# Proteome of Bacteroides thetaiotaomicron lacking glucose-6-phosphate dehydrogenase compared with wild type [1-350 of 701]

Whole cells of Bacteroides thetaiotaomicron VPI-5482 lacking glucose-6-phosphate dehydrogenase (zwf, BT1221) were compared with wild-type cells. This enzyme commits glucose-6-phosphate to the oxidative pentose phosphate pathway, the main source of NADPH for biosynthesis and for defence against oxidative stress.

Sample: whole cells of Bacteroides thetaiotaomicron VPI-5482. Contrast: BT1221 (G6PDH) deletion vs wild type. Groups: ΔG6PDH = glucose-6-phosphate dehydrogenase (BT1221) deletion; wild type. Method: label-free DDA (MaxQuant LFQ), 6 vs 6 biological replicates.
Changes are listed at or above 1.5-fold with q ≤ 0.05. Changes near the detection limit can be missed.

Of 2088 proteins compared, 371 were higher and 330 lower in “ΔG6PDH” than in “wild type”.

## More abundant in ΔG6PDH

| gene | protein | fold change | same direction in |
| --- | --- | --- | --- |
| BT_2267 | Integrase protein | 65x | 6/6 |
| BT_4500 | Fimbrillin family protein | 48x | 6/6 |
| BT_1896 | Putative cell surface antigen | 43x | 6/6 |
| BT_2658 | Fimbrillin_C domain-containing protein | 33x | 6/6 |
| BT_4688 | Transporter | 30x | 6/6 |
| BT_0885 | Putative cation efflux pump | 27x | 6/6 |
| BT_1927 | Lipoprotein | 26x | 6/6 |
| BT_1573 | Porin-like protein | 24x | 6/6 |
| BT_2083 | Lipocalin-like domain-containing protein | 22x | 6/6 |
| BT_1452 | Putative outer membrane protein | 22x | 6/6 |
| BT_1667 | Antitoxin | 22x | 6/6 |
| BT_3566 | Glycoamylase-like domain-containing protein | 22x | 6/6 |
| glsA | Glutaminase | 22x | 6/6 |
| BT_0884 | Outer membrane efflux protein oprM | 21x | 6/6 |
| BT_1066 | DUF3575 domain-containing protein | 21x | 6/6 |
| BT_2570 | Glutamate decarboxylase (EC 4.1.1.15) | 21x | 6/6 |
| BT_0886 | Putative cation efflux pump | 20x | 6/6 |
| BT_4689 | Pullulanase | 20x | 6/6 |
| BT_2573 | Glutamate/gamma-aminobutyrate anti-porter | 19x | 6/6 |
| BT_3823 | Putative bacterioferritin-related protein | 19x | 6/6 |
| BT_3567 | Periplasmic beta-glucosidase | 18x | 6/6 |
| BT_3568 | SusD homolog | 18x | 6/6 |
| BT_3569 | SusC homolog | 17x | 6/6 |
| BT_0549 | Putative thioredoxin | 17x | 6/6 |
| BT_1259 | Choloylglycine hydrolase | 17x | 6/6 |
| BT_0955 | HlyD_D23 domain-containing protein | 16x | 6/6 |
| BT_1324 | Phosphate-binding protein | 16x | 6/6 |
| BT_3737 | YtxH domain-containing protein | 14x | 6/6 |
| BT_0954 | Putative outer membrane protein | 14x | 6/6 |
| BT_1908 | Lipoprotein | 13x | 6/6 |
| BT_4677 | PepSY_like domain-containing protein | 12x | 6/6 |
| BT_1623 | Putative membrane protein | 12x | 6/6 |
| BT_0735 | Aspartate decarboxylase AsdA | 11x | 6/6 |
| BT_0736 | Uncharacterized transporter BT_0736 | 11x | 6/6 |
| BT_2758 | Phosphate-selective porin O and P | 11x | 6/6 |
| BT_2812 | Alkyl hydroperoxide reductase C (EC 1.11.1.26) (Peroxiredoxin) (Thioredoxin peroxidase) | 11x | 6/6 |
| BT_4295 | Putative chitobiase | 11x | 2/2 |
| BT_4676 | Putative periplasmic protein | 11x | 6/6 |
| BT_1435 | YtxH domain-containing protein | 9.6x | 6/6 |
| BT_0854 | DNA methylase | 9.2x | 6/6 |
| BT_2757 | L-asparaginase II | 9.2x | 6/6 |
| BT_1542 | Putative pyridine nucleotide-disulfide oxidoreductase | 9x | 6/6 |
| BT_2811 | Alkyl hydroperoxide reductase subunit F | 8.9x | 6/6 |
| BT_1016 | Conserved protein with a conserved patatin-like phospholipase domain | 8.8x | 6/6 |
| BT_4690 | Alpha-amylase | 8.7x | 6/6 |
| BT_1197 | RNA polymerase ECF-type sigma factor | 8.3x | 6/6 |
| BT_2755 | Aspartate ammonia-lyase | 8.3x | 6/6 |
| hcp | Hydroxylamine reductase | 8.2x | 6/6 |
| BT_2086 | Choloylglycine hydrolase | 8.1x | 6/6 |
| BT_4458 | pyridoxal kinase (EC 2.7.1.35) | 7.8x | 6/6 |
| BT_0540 | Putative exopolyphosphatase | 7.7x | 6/6 |
| BT_0778 | Polyphosphate kinase 2-like protein | 7.4x | 6/6 |
| BT_1330 | HdeD family acid-resistance protein | 7.4x | 6/6 |
| BT_1218 | Abasic site processing protein (EC 3.4.-.-) | 6.9x | 6/6 |
| BT_1986 | ribose-5-phosphate isomerase (EC 5.3.1.6) | 6.7x | 6/6 |
| BT_3736 | YtxH domain-containing protein | 6.7x | 6/6 |
| BT_0157 | DUF4251 domain-containing protein | 6.5x | 6/6 |
| BT_1006 | Putative nitroreductase | 6.5x | 6/6 |
| BT_2437 | DUF4136 domain-containing protein | 6.3x | 6/6 |
| BT_0309 | Dihydrolipoyl dehydrogenase (EC 1.8.1.4) | 6.3x | 6/6 |
| BT_1576 | Putative Pirin family protein | 6.1x | 6/6 |
| gpmA2 | 2,3-bisphosphoglycerate-dependent phosphoglycerate mutase 2 | 5.9x | 6/6 |
| BT_2438 | OMP_b-brl domain-containing protein | 5.8x | 6/6 |
| BT_1555 | 2-nitropropane dioxygenase-like dioxygenase | 5.8x | 6/6 |
| BT_1911 | 7-alpha-hydroxysteroid dehydrogenase | 5.7x | 6/6 |
| BT_3852 | Major outer membrane protein OmpA | 5.7x | 6/6 |
| BT_0311 | Dihydrolipoamide acetyltransferase component of pyruvate dehydrogenase complex (EC 2.3.1.-) | 5.5x | 6/6 |
| BT_2388 | ATP-binding protein | 5.4x | 6/6 |
| BT_0313 | Flavodoxin | 5.4x | 6/6 |
| pdxH | Pyridoxine/pyridoxamine 5'-phosphate oxidase | 5.4x | 6/6 |
| BT_0219 | Thioredoxin C-2 | 5.4x | 6/6 |
| BT_1383 | Oxidoreductase, aldo/keto reductase | 5.3x | 6/6 |
| BT_4553 | NAD-dependent epimerase/dehydratase | 5.2x | 6/6 |
| BT_0312 | 2-oxoisovalerate dehydrogenase beta subunit | 5.2x | 6/6 |
| clpB | Chaperone protein ClpB | 5.1x | 6/6 |
| BT_0785a | Integrase | 5.1x | 6/6 |
| BT_0187 | Possible Pirin family protein | 5x | 6/6 |
| BT_1494 | Fer4_19 domain-containing protein | 5x | 6/6 |
| BT_2046 | Putative cardiolipin synthetase | 4.8x | 6/6 |
| BT_0654 | Two-component sensor histidine kinase | 4.6x | 6/6 |
| BT_2760 | Corrinoid adenosyltransferase | 4.6x | 6/6 |
| BT_1820 | Pyruvate dehydrogenase | 4.6x | 6/6 |
| BT_4698 | DUF488 family protein | 4.3x | 6/6 |
| BT_1320 | Phosphate-specific transport system accessory protein PhoU | 4.2x | 6/6 |
| BT_4404 | SusC homolog | 4.2x | 6/6 |
| BT_3392 | Nitroreductase | 4.2x | 6/6 |
| BT_0305 | Putative aminoglycoside efflux pump (Acriflavine resistance protein) | 4.2x | 6/6 |
| BT_4493 | Putative sugar nucleotide epimerase | 4.1x | 6/6 |
| BT_2756 | Anaerobic C4-dicarboxylate transporter dcuB | 4x | 6/6 |
| BT_1659 | Fructose-bisphosphate aldolase class I | 4x | 6/6 |
| BT_1831 | YkuD domain-containing protein | 4x | 6/6 |
| BT_1008 | Xylanase | 3.9x | 6/6 |
| BT_4455 | Oxidoreductase, putative glycolate oxidase | 3.9x | 6/6 |
| BT_1812 | Putative chaperone DnAJ | 3.9x | 6/6 |
| BT_4456 | Putative electron transport protein | 3.9x | 6/6 |
| BT_3971 | Glutathione peroxidase | 3.8x | 6/6 |
| BT_1684 | Acetyltransf_6 domain-containing protein | 3.7x | 6/6 |
| BT_1694 | Transporter, AcrB/D/F family | 3.6x | 6/6 |
| BT_1575 | Putative dehydrogenase | 3.6x | 6/6 |
| nfo | Probable endonuclease 4 | 3.6x | 6/6 |
| BT_0685 | Putative Na+/H+ exchanger | 3.6x | 6/6 |
| BT_1439 | SusD homolog | 3.6x | 6/6 |
| carA | Carbamoyl-phosphate synthase small chain (EC 6.3.5.5) (Carbamoyl-phosphate synthetase glutamine chain) | 3.6x | 6/6 |
| BT_0677 | Thioredoxin (TRX) | 3.6x | 6/6 |
| BT_3734 | Oxidoreductase | 3.5x | 6/6 |
| BT_1440 | SusC homolog | 3.5x | 6/6 |
| BT_4214 | Hydrolase of the alpha/beta superfamily | 3.5x | 6/6 |
| BT_1811 | MerR HTH family regulatory protein | 3.5x | 6/6 |
| BT_4195 | Arc domain-containing protein | 3.5x | 3/3 |
| BT_1924 | Putative metal-dependent hydrolase | 3.5x | 6/6 |
| BT_2430 | Hexokinase type III | 3.4x | 6/6 |
| sucD | Succinate--CoA ligase | 3.4x | 6/6 |
| sucC | Succinate--CoA ligase [ADP-forming] subunit beta | 3.3x | 6/6 |
| BT_2923 | Two-component system sensor histidine kinase/response regulator, hybrid (One-component system) | 3.3x | 6/6 |
| BT_2040 | Putative outer membrane efflux protein | 3.3x | 6/6 |
| BT_1979 | Meso-diaminopimelate D-dehydrogenase (DAPDH) (Meso-DAP dehydrogenase) (EC 1.4.1.16) | 3.3x | 6/6 |
| BT_0727 | Clostripain-related protein | 3.3x | 6/6 |
| BT_1453 | L-lactate permease | 3.3x | 6/6 |
| msrA | Peptide methionine sulfoxide reductase MsrB (EC 1.8.4.12) (Peptide-methionine (R)-S-oxide reductase)] | 3.3x | 6/6 |
| BT_4457 | LUD_dom domain-containing protein | 3.3x | 6/6 |
| fbp | Fructose-1,6-bisphosphatase class 3 | 3.3x | 6/6 |
| pstB | Phosphate import ATP-binding protein PstB | 3.2x | 6/6 |
| BT_0555 | Amidophosphoribosyltransferase | 3.2x | 6/6 |
| BT_3018 | Putative mechano-sensitive ion channel | 3.2x | 6/6 |
| BT_1578 | Putative metal dependent hydrolase | 3.1x | 6/6 |
| BT_4488 | DNA-(apurinic or apyrimidinic site) lyase (EC 4.2.99.18) | 3.1x | 4/4 |
| BT_2569 | RNA polymerase ECF-type sigma factor | 3x | 6/6 |
| BT_0557 | carbamoyl-phosphate synthase (glutamine-hydrolyzing) (EC 6.3.5.5) (Carbamoyl-phosphate synthetase ammonia chain) | 3x | 6/6 |
| BT_1693 | Periplasmic linker protein, putative multidrug resistance protein | 3x | 6/6 |
| BT_2000 | Putative transport protein | 3x | 6/6 |
| BT_1784 | DUF4286 family protein | 3x | 6/6 |
| BT_1675 | Conserved protein, with a conserved TPR domain | 3x | 6/6 |
| pncB | Nicotinate phosphoribosyltransferase (NAPRTase) (EC 6.3.4.21) | 3x | 6/6 |
| BT_1971 | Catalase (EC 1.11.1.6) | 3x | 6/6 |
| BT_4600 | AAA-ATPase_like domain-containing protein | 2.9x | 6/6 |
| eno | Enolase | 2.9x | 6/6 |
| BT_0584 | Putative outer membrane protein | 2.9x | 6/6 |
| BT_3665 | Alpha-L-fucosidase | 2.9x | 4/4 |
| BT_1695 | Outer membrane efflux protein | 2.9x | 6/6 |
| BT_4585 | Putative Na+/H+ anitporter | 2.8x | 6/6 |
| BT_2510 | Malate dehydrogenase | 2.8x | 6/6 |
| BT_0186 | Thiol:disulfide interchange protein dsbD | 2.8x | 6/6 |
| BT_4373 | Putative lipoprotein | 2.8x | 6/6 |
| BT_1091 | Cation-transporting ATPase pacS | 2.8x | 6/6 |
| tal | Probable transaldolase | 2.7x | 6/6 |
| BT_0249 | 5-methyltetrahydrofolate--homocysteine methyltransferase or methionine synthase | 2.7x | 6/6 |
| BT_2749 | Putative membrane-associated HD superfamily hydrolase | 2.7x | 6/6 |
| BT_1450 | Propionyl-CoA carboxylase beta chain | 2.7x | 6/6 |
| BT_2072 | Aconitate hydratase A (EC 4.2.1.3) (Iron-responsive protein-like) (RNA-binding protein) | 2.7x | 6/6 |
| BT_0406 | DUF3618 domain-containing protein | 2.7x | 6/6 |
| BT_2574 | Two-component system sensor histidine kinase | 2.7x | 6/6 |
| BT_2071 | Isocitrate dehydrogenase | 2.7x | 6/6 |
| BT_0565 | Putative heat shock protein | 2.7x | 6/6 |
| BT_3689 | LPG_synthase_C domain-containing protein | 2.6x | 6/6 |
| BT_1847 | Transcriptional regulator, AraC/XylS family | 2.6x | 6/6 |
| BT_2435 | MarR family transcriptional regulator | 2.6x | 6/6 |
| BT_1493 | N-acetyltransferase domain-containing protein | 2.6x | 6/6 |
| BT_0631 | C_GCAxxG_C_C family protein | 2.6x | 6/6 |
| BT_4336 | Thioredoxin reductase (EC 1.8.1.9) | 2.6x | 6/6 |
| BT_1328 | DUF3078 domain-containing protein | 2.6x | 6/6 |
| BT_2104 | ROK family member transcriptional repressor | 2.6x | 6/6 |

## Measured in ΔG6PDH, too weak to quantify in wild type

| gene name | protein | replicates detected |
| --- | --- | --- |
| BT_0147 | Lipoprotein | 5/6 |
| BT_0957 | Putative transport-related membrane protein | 6/6 |
| BT_0786 | Putative integral membrane protein | 6/6 |
| BT_0772 | Putative lipoprotein | 6/6 |
| BT_2233 | DUF4834 family protein | 6/6 |
| BT_2659 | DUF3868 domain-containing protein | 6/6 |
| BT_1366 | DUF3352 domain-containing protein | 6/6 |
| BT_4476 | Amino acid carrier protein | 5/6 |
| dapL | LL-diaminopimelate aminotransferase | 6/6 |
| BT_4744 | Putative multiple inositol polyphosphate histidine phosphatase 1 | 6/6 |
| BT_1926 | OMP_b-brl domain-containing protein | 5/6 |
| BT_3886 | ExoX-like_C domain-containing protein | 5/6 |

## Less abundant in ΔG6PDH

| gene | description | fold change | same direction in |
| --- | --- | --- | --- |
| zwf | Glucose-6-phosphate 1-dehydrogenase (G6PD) (EC 1.1.1.49) | 130x | 5/5 |
| BT_1871 | Retaining alpha-galactosidase | 94x | 6/6 |
| BT_1552 | SusC homolog | 53x | 5/5 |
| BT_3240 | SusC homolog | 43x | 3/3 |
| BT_2365 | SusD homolog | 35x | 5/5 |
| BT_2259 | Putative lipoprotein | 22x | 6/6 |
| BT_2364 | SusC homolog | 19x | 6/6 |
| BT_2264 | Outer membrane protein Omp121 | 18x | 6/6 |
| BT_1553 | SusD homolog | 17x | 4/4 |
| BT_3238 | SusD homolog | 14x | 6/6 |
| BT_3239 | SusC homolog | 14x | 6/6 |
| BT_2260 | Outer membrane protein Omp121 | 12x | 6/6 |
| BT_1073 | DUF4136 domain-containing protein | 11x | 6/6 |
| BT_0317 | SusC homolog | 11x | 6/6 |
| BT_2805 | SusC homolog | 10x | 2/2 |
| BT_0318 | SusD homolog | 10x | 6/6 |
| BT_3169 | Alpha-xylosidase | 9.8x | 6/6 |
| BT_2263 | Putative lipoprotein | 9.1x | 6/6 |
| BT_2262 | DUF5012 domain-containing protein | 9x | 6/6 |
| BT_3413 | DUF5723 domain-containing protein | 8.8x | 3/3 |
| BT_1842 | Alpha-L-fucosidase | 8.8x | 5/5 |
| BT_1072 | DUF4251 domain-containing protein | 8.4x | 4/4 |
| BT_1042 | SusC homolog | 7.6x | 6/6 |
| BT_1074 | OMP_b-brl domain-containing protein | 6.6x | 5/5 |
| BT_1937 | OMP_b-brl_3 domain-containing protein | 6.1x | 6/6 |
| BT_1043 | SusD homolog | 6x | 4/4 |
| BT_1040 | SusC homolog | 5.9x | 6/6 |
| BT_1219 | Putative peroxidase family protein | 5.4x | 6/6 |
| BT_3908 | AAA_5 domain-containing protein | 5.3x | 6/6 |
| BT_1337 | Putative aminopeptidase C | 5.1x | 6/6 |
| BT_3767 | Lactaldehyde reductase | 5x | 6/6 |
| BT_4298 | SusC homolog | 4.8x | 6/6 |
| BT_1036 | Coagulation factor 5/8 type, C-terminal | 4.6x | 5/5 |
| BT_4220 | Flotillin-like protein | 4.6x | 6/6 |
| BT_4194 | Putative integral membrane protein | 4.6x | 6/6 |
| BT_1574 | Putative outer membrane protein | 4.5x | 6/6 |
| BT_1037 | Concanavalin A-like lectin/glucanase | 4.5x | 5/5 |
| BT_3786 | Two-component system sensor histidine kinase/response regulator, hybrid (One-component system) | 4.4x | 4/4 |
| BT_4050 | beta-galactosidase (EC 3.2.1.23) (Lactase) | 4.3x | 5/5 |
| glaB | Alpha-1,3-galactosidase B | 4.3x | 6/6 |
| BT_1039 | SusD homolog | 4.2x | 6/6 |
| BT_3790 | DUF4361 domain-containing protein | 4.2x | 6/6 |
| BT_0695 | ABC transporter, permease protein | 4.1x | 6/6 |
| BT_0693 | Putative ABC transport system, membrane protein | 4x | 6/6 |
| BT_3744 | OMP_b-brl_2 domain-containing protein | 3.9x | 6/6 |
| BT_1799 | Putative vitamin B12 receptor | 3.9x | 6/6 |
| BT_0225 | OMP_b-brl domain-containing protein | 3.9x | 6/6 |
| BT_0227 | OMP_b-brl domain-containing protein | 3.8x | 6/6 |
| BT_0350 | Xylulose kinase (Xylulokinase) | 3.7x | 6/6 |
| BT_1198 | LemA protein | 3.6x | 6/6 |
| BT_0418 | Outer membrane porin F | 3.6x | 6/6 |
| BT_1763 | SusC homolog | 3.5x | 6/6 |
| BT_3237 | Substrate import-associated zinc metallohydrolase lipoprotein | 3.5x | 4/4 |
| BT_1076 | Two-component system response regulator | 3.5x | 3/3 |
| BT_1939 | Putative outer membrane receptor | 3.4x | 6/6 |
| BT_4241 | beta-galactosidase (EC 3.2.1.23) (Lactase) | 3.4x | 6/6 |
| BT_2690 | Histidine ammonia-lyase (EC 4.3.1.3) | 3.3x | 6/6 |
| BT_4754 | Cytosine-specific methyltransferase (EC 2.1.1.37) | 3.3x | 2/2 |
| BT_2251 | Putative membrane fusion protein | 3.2x | 6/6 |
| BT_0644 | Pyruvate, phosphate dikinase (EC 2.7.9.1) | 3.2x | 6/6 |
| BT_2172 | SusC homolog | 3.2x | 4/4 |
| BT_1760 | Glycoside hydrolase family 32 | 3.2x | 6/6 |
| BT_1038 | Putative secreted endoglycosidase | 3.2x | 5/5 |
| BT_0694 | ABC transporter, ATP-binding protein | 3.2x | 6/6 |
| BT_3745 | PCMD domain-containing protein | 3.1x | 6/6 |
| BT_2253 | Putative outer membrane protein TolC | 3.1x | 6/6 |
| BT_3311 | SusD homolog | 3.1x | 6/6 |
| BT_3529 | Aldose 1-epimerase (EC 5.1.3.3) | 3.1x | 5/5 |
| BT_1185 | OmpA-related protein | 3.1x | 6/6 |
| BT_2252 | Multidrug efflux membrane fusion protein | 3.1x | 6/6 |
| BT_3787 | IPT/TIG domain-containing protein | 3.1x | 5/5 |
| BT_1798 | DUF4925 domain-containing protein | 3x | 6/6 |
| BT_2627 | Putative cell surface protein, have conserved domain | 3x | 4/5 |
| BT_0149 | Peptidase | 3x | 6/6 |
| BT_3527 | Alpha-1,2-mannosidase | 2.9x | 4/4 |
| BT_2691 | Methenyltetrahydrofolate cyclohydrolase | 2.9x | 6/6 |
| BT_4247 | SusC homolog | 2.9x | 6/6 |
| BT_0645 | OMP_b-brl domain-containing protein | 2.8x | 6/6 |
| BT_2626 | SusC homolog | 2.8x | 6/6 |
| BT_1009 | Dihydroorotate dehydrogenase (quinone) (EC 1.3.5.2) (DHOdehase) (Dihydroorotate oxidase) | 2.8x | 4/4 |
| BT_4186 | DUF4861 domain-containing protein | 2.8x | 3/3 |
| BT_4240 | APH domain-containing protein | 2.7x | 6/6 |
| BT_1352 | Glycoside transferase family 4 | 2.7x | 6/6 |
| BT_1236 | 2,3-cyclic-nucleotide 2-phosphodiesterase | 2.7x | 5/5 |
| BT_2512 | Cation-transporting ATPase, P-type, putative zinc-transporting ATPase | 2.7x | 3/3 |
| BT_2493 | ROK family transcriptional repressor, with glucokinase domain | 2.7x | 6/6 |
| BT_3958 | SusC homolog | 2.7x | 6/6 |
| hppA | Putative K(+)-stimulated pyrophosphate-energized sodium pump | 2.7x | 6/6 |
| BT_1045 | Concanavalin A-like lectin/glucanase | 2.6x | 3/3 |
| BT_3325 | Outer membrane protein | 2.6x | 6/6 |
| susE | Outer membrane protein SusE | 2.6x | 6/6 |
| BT_2103 | Transcriptional regulator | 2.6x | 6/6 |
| BT_3312 | Glucosylceramidase | 2.6x | 6/6 |
| BT_3959 | SusD homolog | 2.5x | 6/6 |
| BT_2624 | DUF4361 domain-containing protein | 2.5x | 6/6 |
| BT_1761 | DUF4960 domain-containing protein | 2.5x | 6/6 |
| BT_3314 | Thermostable beta-glucosidase B | 2.5x | 6/6 |
| BT_1758 | Glucose/galactose transporter | 2.5x | 2/2 |
| BT_1104 | Small heat shock protein | 2.5x | 6/6 |
| BT_1561 | DUF4783 domain-containing protein | 2.5x | 3/3 |
| BT_3961 | DUF4302 domain-containing protein | 2.5x | 6/6 |
| BT_2629 | Putative alpha-1,2-mannosidase | 2.5x | 6/6 |
| BT_3310 | SusC homolog | 2.4x | 6/6 |
| hutU | Urocanate hydratase (Urocanase) (EC 4.2.1.49) (Imidazolonepropionate hydrolase) | 2.4x | 6/6 |
| BT_1192 | Putative xylanase | 2.4x | 6/6 |
| BT_3788 | SusC homolog | 2.4x | 6/6 |
| BT_3774 | Alpha-mannosidase | 2.4x | 6/6 |
| BT_3082 | 2,6-beta-D-fructofuranosidase | 2.4x | 6/6 |
| BT_4379 | Putative oxalate:formate antiporter | 2.4x | 6/6 |
| BT_0370 | Galactokinase | 2.4x | 6/6 |
| BT_3960 | Alpha-1,2-mannosidase-like protein | 2.4x | 6/6 |
| BT_2034 | Two-component system response regulator | 2.3x | 6/6 |
| BT_0169 | Putative endonuclease/exonuclease/phosphatase | 2.3x | 6/6 |
| BT_3784 | Putative alpha-1,2-mannosidase | 2.3x | 6/6 |
| BT_4155 | Pectate lyase | 2.3x | 5/5 |
| BT_3783 | Putative endonuclease/exonuclease/phosphatase family protein | 2.3x | 6/6 |
| BT_3398 | Putative lipoprotein | 2.3x | 6/6 |
| BT_2693 | glutamate formimidoyltransferase (EC 2.1.2.5) | 2.3x | 6/6 |
| BT_1100 | Alpha-glucan phosphorylase | 2.3x | 6/6 |
| BT_0902 | DNA-binding protein | 2.3x | 6/6 |
| BT_2041 | Bacterial Ig-like domain (Group 2) | 2.3x | 6/6 |
| BT_1757 | Fructokinase | 2.3x | 6/6 |
| BT_2818 | SusC homolog | 2.3x | 2/2 |
| BT_0526 | asparaginase (EC 3.5.1.1) | 2.2x | 3/3 |
| BT_1897 | Putative lemA protein | 2.2x | 6/6 |
| BT_2374 | DUF3857 domain-containing protein | 2.2x | 2/2 |
| BT_3773 | Alpha-1,2-mannosidase, putative | 2.2x | 6/6 |
| tatA | Sec-independent protein translocase protein TatA | 2.2x | 6/6 |
| BT_1762 | SusD homolog | 2.2x | 6/6 |
| BT_2212 | Magnesium chelatase, subunit I, putative ATPase | 2.2x | 6/6 |
| BT_3294 | Putative alpha-glucosidase | 2.2x | 6/6 |
| BT_1838 | Putative alanyl dipeptidyl peptidase | 2.2x | 6/6 |
| BT_3990 | Putative alpha-1,2-mannosidase | 2.2x | 6/6 |
| BT_p548229 | Fimbrillin family protein | 2.2x | 6/6 |
| BT_0284 | Putative peptidoglycan binding protein (LPXTG motif) | 2.2x | 6/6 |
| BT_3313 | DUF5125 domain-containing protein | 2.2x | 6/6 |
| BT_3148 | DUF6562 domain-containing protein | 2.2x | 6/6 |
| hutI | Imidazolonepropionase | 2.1x | 6/6 |
| BT_3470 | Putative dehydrogenase | 2.1x | 6/6 |
| BT_0923 | Putative periplasmic protein | 2.1x | 6/6 |
| BT_1069 | ParB domain-containing protein | 2.1x | 6/6 |
| BT_1625 | Putative exported fucosidase | 2.1x | 6/6 |
| BT_4756 | Response regulatory domain-containing protein | 2.1x | 5/5 |
| guaA2 | Putative GMP synthase [glutamine-hydrolyzing] 2 | 2.1x | 6/6 |
| uxaB | Altronate oxidoreductase | 2.1x | 6/6 |
| BT_3183 | DUF4884 domain-containing protein | 2.1x | 6/6 |
| BT_1628 | Mucin-desulfating sulfatase | 2.1x | 3/3 |
| BT_0323 | OMP_b-brl_2 domain-containing protein | 2.1x | 5/5 |
| susD | Starch-binding protein SusD | 2.1x | 6/6 |
| rnfC | Ion-translocating oxidoreductase complex subunit C (EC 7.-.-.-) (Rnf electron transport complex subunit C) | 2.1x | 6/6 |
| susF | Outer membrane protein SusF | 2.1x | 5/5 |
| BT_4412 | Transglutaminase-like protein | 2.1x | 6/6 |
| BT_0623 | UDP-glucose 4-epimerase (EC 5.1.3.2) | 2x | 6/6 |
| BT_1106 | Fructose-bisphosphate aldolase class I | 2x | 6/6 |
| BT_3147 | Fimbrillin family protein | 2x | 6/6 |
| BT_4252 | Glycosyl hydrolase family 109 protein 2 | 2x | 4/4 |
| BT_3472 | Putative hydrogenase | 2x | 6/6 |
| BT_2055 | Putative biopolymer transport protein | 2x | 6/6 |
| BT_1742 | Carbon starvation protein A | 2x | 3/3 |
| BT_1809 | Conserved protein, with weak BamHI domain | 2x | 6/6 |
| kduI1 | 4-deoxy-L-threo-5-hexosulose-uronate ketol-isomerase 1 | 2x | 6/6 |

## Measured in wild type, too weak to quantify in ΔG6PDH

| gene | protein name | replicates detected |
| --- | --- | --- |
| pgl | 6-phosphogluconolactonase (6PGL) (EC 3.1.1.31) | 6/6 |
| BT_4660 | SusC homolog | 6/6 |
| BT_4512 | Putative zinc-type alcohol dehydrogenase | 5/6 |
| BT_3583 | Putative dehydrogenase | 6/6 |
| BT_0319 | SusD/RagB family nutrient-binding outer membrane lipoprotein | 6/6 |
| BT_0755 | SusD homolog | 5/6 |
| BT_2676a | DUF4377 domain-containing protein | 6/6 |
| BT_2820 | SusC homolog | 5/6 |
| BT_2360 | Transcriptional regulator | 6/6 |
| BT_1049 | Putative patatin-like protein | 5/6 |
| BT_3235 | BACON domain-containing protein | 6/6 |
| BT_3236 | DUF4987 domain-containing protein | 6/6 |
| nuoH | NADH-quinone oxidoreductase subunit H | 6/6 |
| BT_1275 | L-fuculose kinase | 6/6 |
| BT_3520 | SusD homolog | 6/6 |
| BT_3715 | NigD-like protein | 5/6 |

Glucose-6-phosphate dehydrogenase falls about 127-fold, and 6-phosphogluconolactonase, the next enzyme of the pathway, was not detected in the mutant. Many SusC/SusD glycan-utilization proteins are lower. Glutamate decarboxylase, the glutamate/GABA antiporter and glutaminase rise together with several efflux and outer-membrane proteins; the first three make up a system known for acid tolerance.